Citrobacter rodentium pgk – Phosphoglycerate kinase [D2TTN4]

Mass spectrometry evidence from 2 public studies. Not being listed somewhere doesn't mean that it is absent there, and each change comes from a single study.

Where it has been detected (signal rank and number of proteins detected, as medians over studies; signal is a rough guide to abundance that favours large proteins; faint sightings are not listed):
- colon epithelium (Mus musculus with Citrobacter rodentium) | rank 3300 of 6300 (1 study)

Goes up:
- EpCAM+ colonic epithelial cells sorted from distal colon of C57BL/6 mice | wild-type C. rodentium-attached cells (6 dpi) vs uninfected | 36-fold (n=3)
- EpCAM+ colonic epithelial cells sorted from distal colon of C57BL/6 mice | CRM12 C. rodentium-attached cells (6 dpi) vs uninfected | 8.9-fold (n=3)
- EpCAM+ colonic epithelial cells sorted from distal colon of C57BL/6 mice | C. rodentium-attached vs non-attached cells, wild-type infection at 6 dpi | 13-fold (n=3)
- EpCAM+ colonic epithelial cells sorted from distal colon of C57BL/6 mice | C. rodentium-attached vs non-attached cells, CRM12 infection at 6 dpi | 3.8-fold (n=3)